## Pseudomonas aeruginosa PA14_27710 Dehydrogenase

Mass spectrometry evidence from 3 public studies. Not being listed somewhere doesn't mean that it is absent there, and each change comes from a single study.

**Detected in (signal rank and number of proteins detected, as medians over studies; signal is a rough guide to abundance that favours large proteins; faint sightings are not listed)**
cultured cells  rank 1900 of 3300 (2 studies, 1500 to 2400)

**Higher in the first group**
SsoPox W263I plus GcL lactonases vs inactive SsoPox 5A8, in Pseudomonas aeruginosa PA14 cultures: 2× (n=4)
nutrient-replete growth vs 48 h nitrogen starvation, in Pseudomonas aeruginosa UCBPP-PA14 cells in MOPS minimal medium: 2.5× (n=4)